HUWE1, HECT-type E3 ubiquitin transferase, Canis lupus

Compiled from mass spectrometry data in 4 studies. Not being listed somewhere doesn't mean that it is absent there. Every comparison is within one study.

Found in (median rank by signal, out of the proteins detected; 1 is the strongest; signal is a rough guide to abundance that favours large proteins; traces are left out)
- mammary tumor — #370 of 2000 (1 study)
- endothelial colony-forming cells — #1100 of 7200 (1 study)
- MDCK cells (Canis lupus familiaris with Influenza A virus) — #920 of 1300 (1 study)
- SI-6 cells (Canis lupus familiaris with Influenza A virus) — #930 of 1300 (1 study)

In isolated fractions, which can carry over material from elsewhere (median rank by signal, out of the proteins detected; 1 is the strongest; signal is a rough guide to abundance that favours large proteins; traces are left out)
- distal colon, mucus — #870 of 3600 (1 study)